== Mus musculus Tpsb2 (Tryptase beta-2) ==

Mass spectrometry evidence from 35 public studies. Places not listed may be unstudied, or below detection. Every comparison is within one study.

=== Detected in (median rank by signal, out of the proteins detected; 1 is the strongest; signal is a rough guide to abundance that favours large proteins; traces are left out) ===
  peritoneal mast cells [no. 5 of 4700 (1 study)]
  mast cells [no. 19 of 6600 (1 study)]
  ear dermis [no. 220 of 2000 (1 study)]
  peritoneal exudate cells [no. 510 of 4700 (1 study)]
  forepaw [no. 900 of 3500 (1 study)]
  back skin [no. 1100 of 3600 (1 study)]
  subcutaneous white adipose tissue [no. 1900 of 6100 (3 studies, 1800 to 3100)]
  dorsal root ganglion macrophages [no. 1100 of 1900 (1 study)]
  gonadal white adipocytes [no. 2300 of 7600 (1 study)]
  dorsal root ganglion [no. 2500 of 8800 (2 studies, 2300 to 2600)]
  RAW264.7 cells [no. 1400 of 2800 (1 study)]
  tibialis anterior muscle [no. 1500 of 3000 (1 study)]
  soleus muscle [no. 1600 of 3300 (2 studies, 940 to 2200)]
  sciatic nerve [no. 2300 of 6700 (4 studies, 1600 to 4300)]
  thoracic aorta [no. 2600 of 7900 (1 study)]
  ovary [no. 2700 of 6900 (2 studies, 2500 to 2800)]
  paw skin [no. 2900 of 6900 (2 studies, 2700 to 3100)]
  stomach [no. 3100 of 7400 (2 studies, 1300 to 4900)]
  epididymal white adipose tissue [no. 2700 of 5500 (4 studies, 2300 to 3200)]
  brown adipose tissue [no. 2600 of 4800 (2 studies, 2200 to 2900)]
  peritoneal macrophages [no. 3100 of 6800 (1 study)]
  tendon [no. 2400 of 3600 (1 study)]
  aorta [no. 2800 of 4800 (1 study)]
  mammary xenograft tumor (Homo sapiens with Mus musculus) [no. 4300 of 8100 (1 study)]
  adipose tissue [no. 4200 of 6500 (1 study)]

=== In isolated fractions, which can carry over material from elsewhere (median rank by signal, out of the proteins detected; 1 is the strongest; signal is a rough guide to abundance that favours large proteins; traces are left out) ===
  mast cell intracellular traps, secretome [no. 5 of 440 (1 study)]
  mast cells, secretome [no. 8 of 340 (1 study)]

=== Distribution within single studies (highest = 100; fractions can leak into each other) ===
  sciatic nerve 100, dorsal root ganglion 90, paw skin 60

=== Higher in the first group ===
  high-fat diet vs normal chow diet — interscapular brown adipose tissue of mice — 1.9× (n=4)
  RDEB vs wild type, 10 weeks old — forepaws of mice — 5.4× (n=3)
  4 weeks vs 1 week of age — kidney of C57BL/6J mice — 1.8× (n=10)
  IgE and IL-33 vs untreated — cultured primary mouse mast cells — 1.6× (n=4)
  IgE, IL-4 and IL-33 vs untreated — cultured primary mouse mast cells — 1.7× (n=4)
  14-week-old vs 4-week-old females — sciatic nerve of C57BL/6J mice — 2.9× (n=3)

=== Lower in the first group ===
  overfeeding-induced obesity vs ad libitum obesity — conditioned medium from ex vivo cultured perigonadal adipose tissue of adult male C57BL/6J mice — 2.8× (n=5)
  cold (5 °C) vs thermoneutral (30 °C), 3 weeks — subcutaneous white adipose tissue of male C57BL/6J mice — 1.7× (n=5)

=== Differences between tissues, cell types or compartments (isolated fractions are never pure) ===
  dorsal spinal cord vs dorsal root ganglia — Mus musculus — quantified only in DRG (n=6)
  sorted mast cells vs total peritoneal exudate cells — Mus musculus — 52× higher (n=6)